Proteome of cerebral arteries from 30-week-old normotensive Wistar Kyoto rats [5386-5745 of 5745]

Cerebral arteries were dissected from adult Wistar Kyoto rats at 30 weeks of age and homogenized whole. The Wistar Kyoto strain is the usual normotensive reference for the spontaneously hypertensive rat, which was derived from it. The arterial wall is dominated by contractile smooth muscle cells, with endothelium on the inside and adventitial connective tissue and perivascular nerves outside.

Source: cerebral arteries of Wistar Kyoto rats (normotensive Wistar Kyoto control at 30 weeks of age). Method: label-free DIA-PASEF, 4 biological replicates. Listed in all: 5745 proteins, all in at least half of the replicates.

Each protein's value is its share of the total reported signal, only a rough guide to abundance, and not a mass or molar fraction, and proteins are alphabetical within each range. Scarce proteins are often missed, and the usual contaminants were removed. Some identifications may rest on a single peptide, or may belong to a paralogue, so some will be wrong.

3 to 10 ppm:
gene	name
A1i3	Alpha-1-inhibitor 3
AABR07026797.1	
Aar2	
Aatf	Protein AATF
Abcb6	ATP-binding cassette sub-family B member 6
Abhd5	1-acylglycerol-3-phosphate O-acyltransferase ABHD5
Adcyap1r1	Pituitary adenylate cyclase-activating polypeptide type I receptor
Aida	
Aig1	
Aldh1l2	
Alkbh7	
Alox12	Polyunsaturated fatty acid lipoxygenase ALOX12
Apbb1	Amyloid beta precursor protein binding family B member 1
Arhgap12	
Arih2	
Arl6ip4	ADP-ribosylation factor-like protein 6-interacting protein 4
Atg13	
Atg9a	Autophagy-related protein 9A
Azi2	5-azacytidine-induced protein 2
Baiap2	BAR/IMD domain-containing adapter protein 2
Bet1l	BET1-like protein
Borcs6	BLOC-1-related complex subunit 6
C5	Complement C5
Cacna1c	Voltage-dependent L-type calcium channel subunit alpha-1C
Camsap2	Calmodulin-regulated spectrin-associated protein 2
Capn6	Calpain-6
Carnmt1	Carnosine N-methyltransferase
Casp6	Caspase-6
Casq2	Calsequestrin-2
Ccdc28a	
Ccn1	CCN family member 1
Cd55	
Cd84	
Cdc23	
Ceacam1	Cell adhesion molecule CEACAM1
Ces1c	Carboxylesterase 1C
Cfp	
Clcn7	H(+)/Cl(-) exchange transporter 7
Clec11a	C-type lectin domain family 11 member A
Cmtm3	
Cnot7	
Col16a1	
Col4a6	
Cops9	
Cox7a1	
Cpamd8	
Cpeb4	
Cpt1c	Palmitoyl thioesterase CPT1C
Crabp1	Cellular retinoic acid-binding protein 1
Crebbp	Histone lysine acetyltransferase CREBBP
Csnk1g3	Casein kinase I isoform gamma-3
Cstf2t	
Ctdspl	
Ctso	
Cuedc1	
Cwc15	Spliceosome-associated protein CWC15 homolog
Cyp27a1	Sterol 26-hydroxylase, mitochondrial
Cyth1	Cytohesin-1
Dcp1a	
Dctn5	
Dhrs3	
Dhx16	
Dkk3	
Dnaaf5	
Dpf2	
Drap1	Dr1-associated corepressor
Dse	
Dtd2	
Dtnbp1	Dysbindin
Dusp15	Dual specificity protein phosphatase 15
Ecm2	
Edc3	
Eif5	Eukaryotic translation initiation factor 5
Elof1	
Elp6	Elongator complex protein 6
Emcn	Endomucin
Enpp2	Autotaxin
Entpd4	
Epb41l5	Band 4.1-like protein 5
Eri3	
Evl	Ena/VASP-like protein
Exosc2	
F12	Coagulation factor XII
Fads1	Acyl-CoA (8-3)-desaturase
Fars2	Phenylalanine--tRNA ligase, mitochondrial
Foxe3	Forkhead box protein E3
Fpgs	
Frzb	
Fth1	Ferritin heavy chain
Fyb1	FYN-binding protein 1
Gabbr1	Gamma-aminobutyric acid type B receptor subunit 1
Gamt	Guanidinoacetate N-methyltransferase
Get1	Guided entry of tail-anchored proteins factor 1
Gjc3	
Gnpda1	
Gpam	Glycerol-3-phosphate acyltransferase 1, mitochondrial
Gpld1	Phosphatidylinositol-glycan-specific phospholipase D
Grb7	Growth factor receptor-bound protein 7
Gsdme	
Gtpbp4	GTP-binding protein 4
Gucy2c	Guanylyl cyclase C
H1-1	Histone H1.1
Hck	Tyrosine-protein kinase HCK
Hdac1	Histone deacetylase 1
Heatr5a	
Herc3	
Hils1	
Hnrnpr	
Hsd11b1	11-beta-hydroxysteroid dehydrogenase 1
Hsd17b7	3-keto-steroid reductase/17-beta-hydroxysteroid dehydrogenase 7
Htra3	Serine protease HTRA3
Ift56	Intraflagellar transport protein 56
Igfals	Insulin-like growth factor-binding protein complex acid labile subunit
Ikbkb	Inhibitor of nuclear factor kappa-B kinase subunit beta
Il1r1	Interleukin-1 receptor type 1
Il34	Interleukin-34
Inip	
Inpp5b	
Itga10	
Itpkc	Inositol-trisphosphate 3-kinase C
Kazn	Kazrin
Kcnb1	Potassium voltage-gated channel subfamily B member 1
Kctd7	BTB/POZ domain-containing protein KCTD7
Kif1a	Kinesin-like protein KIF1A
Lepr	Leptin receptor
Lgi1	Leucine-rich glioma-inactivated protein 1
Lmbrd1	Lysosomal cobalamin transport escort protein LMBD1
LOC108351703	Large ribosomal subunit protein uL15
LOC500959	
Lonp2	Lon protease homolog 2, peroxisomal
Lrrc7	Leucine-rich repeat-containing protein 7
Lsg1	Large subunit GTPase 1 homolog
Lyz1	Lysozyme C-1
Map4k3	Mitogen-activated protein kinase kinase kinase kinase 3
Mb	Myoglobin
Mblac1	Metallo-beta-lactamase domain-containing protein 1
Mdga2	MAM domain-containing glycosylphosphatidylinositol anchor protein 2
Med27	
Megf6	Multiple epidermal growth factor-like domains protein 6
Megf9	
Mettl3	
Mid2	
Mknk1	MAP kinase-interacting serine/threonine-protein kinase 1
Moxd1	
Mrpl30	Large ribosomal subunit protein uL30m
Mrps12	
Mtm1	Myotubularin
Nacc1	Nucleus accumbens-associated protein 1
Nap1l5	Nucleosome assembly protein 1-like 5
Ndst1	Bifunctional heparan sulfate N-deacetylase/N-sulfotransferase 1
Ndufa3	
Nfyc	Nuclear transcription factor Y subunit gamma
Nmt2	
Nova2	
Npr3	Atrial natriuretic peptide receptor 3
Nsun4	
Nudt13	
Ociad2	
Orm1	Alpha-1-acid glycoprotein
Osbpl6	
Pcsk6	Proprotein convertase subtilisin/kexin type 6
Pde4d	3',5'-cyclic-AMP phosphodiesterase 4D
Pex3	Peroxisomal biogenesis factor 3
Pglyrp2	
Phaf1	Phagosome assembly factor 1
Phf23	PHD finger protein 23
Phf24	
Pign	
Pik3r2	Phosphatidylinositol 3-kinase regulatory subunit beta
Pip5k1c	Phosphatidylinositol 4-phosphate 5-kinase type-1 gamma
Plek	Pleckstrin
Plekhf1	Pleckstrin homology domain-containing family F member 1
Plekhh1	
Plpp1	Phospholipid phosphatase 1
Plscr1	Phospholipid scramblase 1
Plscr2	
Plxna4	
Pmm1	
Polr1d	
Ppm1h	Protein phosphatase 1H
Prex2	
Proc	Vitamin K-dependent protein C
Procr	Endothelial protein C receptor
Prorp	Mitochondrial ribonuclease P catalytic subunit
Prpf38a	
Prrc2c	
Pxk	PX domain-containing protein kinase-like protein
Rab30	
Rab3ip	Rab-3A-interacting protein
Raly	
Ranbp6	
Rapgef2	Rap guanine nucleotide exchange factor 2
Rasal1	
Rbm24	RNA-binding protein 24
Rbm45	RNA-binding protein 45
Rcbtb1	
Rgl2	
Rgs10	Regulator of G-protein signaling 10
Rgs7bp	Regulator of G-protein signaling 7-binding protein
Rhbdd3	Rhomboid domain-containing protein 3
Rhoj	
Rin1	Ras and Rab interactor 1
Ripk2	
Rnf123	E3 ubiquitin-protein ligase RNF123
Rogdi	Protein rogdi homolog
Rpap1	RNA polymerase II-associated protein 1
Rph3a	Rabphilin-3A
Rps15	Small ribosomal subunit protein uS19
Rufy2	
Ryr1	Ryanodine receptor 1
S100a3	Protein S100-A3
Scaf11	
Sdhaf2	Succinate dehydrogenase assembly factor 2, mitochondrial
Sdhd	Succinate dehydrogenase [ubiquinone] cytochrome b small subunit, mitochondrial
Senp2	Sentrin-specific protease 2
Sephs2	
Serinc5	Serine incorporator 5
Sf3b4	Splicing factor 3B subunit 4
Sgsh	
Sh3bgrl2	
Sh3gl3	Endophilin-A3
Shb	
She	
Sipa1l3	
Slc12a5	Solute carrier family 12 member 5
Slc14a1	Urea transporter 1
Slc22a17	Solute carrier family 22 member 17
Slc25a5	ADP/ATP translocase 2
Slc43a1	
Slc48a1	Heme transporter HRG1
Slc5a3	
Slc7a5	Large neutral amino acids transporter small subunit 1
Slc7a8	Large neutral amino acids transporter small subunit 2
Smarcb1	
Snph	Syntaphilin
Snx29	
Sorcs2	
Sppl2a	
Sptbn2	Spectrin beta chain, non-erythrocytic 2
Srpk1	
Stat5a	Signal transducer and activator of transcription 5A
Stau1	
Stau2	Double-stranded RNA-binding protein Staufen homolog 2
Stx11	
Suz12	
Sympk	
Syt7	Synaptotagmin-7
Tbc1d2	TBC1 domain family member 2A
Tcf25	Ribosome quality control complex subunit TCF25
Tex10	
Tia1	
Tle3	Transducin-like enhancer protein 3
Tmem106a	Transmembrane protein 106A
Tmem176b	Transmembrane protein 176B
Tmem50a	
Tmem9b	
Tor2a	
Tor4a	
Trappc12	
Trappc5	
Trim30d	
Tspan15	
Ttc17	Tetratricopeptide repeat protein 17
Ttc23l	
Ttc4	
Ttl	Tubulin--tyrosine ligase
Txndc15	Thioredoxin domain-containing protein 15
Ube2i	SUMO-conjugating enzyme UBC9
Ube2j2	
Ulk3	Serine/threonine-protein kinase ULK3
Unc13d	Protein unc-13 homolog D
Uros	
Usp30	Ubiquitin carboxyl-terminal hydrolase 30
Usp32	
Usp40	
Vangl1	
Vps13d	
Vtcn1	V-set domain-containing T-cell activation inhibitor 1
Wasf1	Actin-binding protein WASF1
Washc1	WASH complex subunit 1
Wdr12	Ribosome biogenesis protein WDR12
Wdr70	WD repeat-containing protein 70
Wnt3	
Wnt5a	Protein Wnt-5a
Wrnip1	ATPase WRNIP1
Xpo4	
Xpo5	
Xrcc1	DNA repair protein XRCC1
Xylt2	Xylosyltransferase 2
Ythdf1	
Zer1	
Zfand1	
Zfand6	AN1-type zinc finger protein 6
Zfp771	
Zfyve9	

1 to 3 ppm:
gene_name	name
Adamtsl5	
Adcy3	Adenylate cyclase type 3
Aktip	AKT-interacting protein
Amz2	Archaemetzincin-2
Ankib1	
Ankrd29	
Ap2b1	AP-2 complex subunit beta
Ap5s1	
Appl2	DCC-interacting protein 13-beta
Atg4c	
Bbs7	
Cfi	Complement factor I
Chd5	Chromodomain-helicase-DNA-binding protein 5
Crot	Peroxisomal carnitine O-octanoyltransferase
Ctu2	Cytoplasmic tRNA 2-thiolation protein 2
Cyp3a18	Cytochrome P450 3A18
Dpp10	Inactive dipeptidyl peptidase 10
Elmo3	Engulfment and cell motility protein 3
ENSRNOG00000069923	
Hlcs	
Hspbap1	HSPB1-associated protein 1
Hykk	
Jpt1	Jupiter microtubule associated homolog 1
Ldaf1	Lipid droplet assembly factor 1
Lgi3	
LOC681544	
Lyrm9	LYR motif-containing protein 9
Max	Protein max
Mbnl1	Muscleblind-like protein 1
Meak7	
Myoz1	
Nbl1	Neuroblastoma suppressor of tumorigenicity 1
Ncor2	
Ndufa3-ps3	
Nfia	Nuclear factor 1 A-type
Nfic	
Pdxk	Pyridoxal kinase
Phlda1	Pleckstrin homology-like domain family A member 1
Pla2g2a	Phospholipase A2, membrane associated
Plcl1	Inactive phospholipase C-like protein 1
Ppip5k1	Inositol hexakisphosphate and diphosphoinositol-pentakisphosphate kinase 1
Prpf18	Pre-mRNA-splicing factor 18
Robo4	Roundabout homolog 4
RT1-S3	
Rxra	Retinoic acid receptor RXR-alpha
Sgsm1	
Sike1	Suppressor of IKBKE 1
Slc1a5	Neutral amino acid transporter B(0)
Slc39a10	
Stard5	
Tbc1d22a	
Tmem168	Transmembrane protein 168
Trmt11	tRNA (guanine(10)-N(2))-methyltransferase TRMT11
Txnl4b	
Ubash3b	
Vit	

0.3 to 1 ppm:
symbol	protein_name
Cryzl1	
Gad1	Glutamate decarboxylase 1
Lrrc45	
Rab11fip1	Rab11 family-interacting protein 1
RGD1564845	
Rgs3	Regulator of G-protein signaling 3
Rpl27a	Large ribosomal subunit protein uL15
Tmed8	
Tspan4	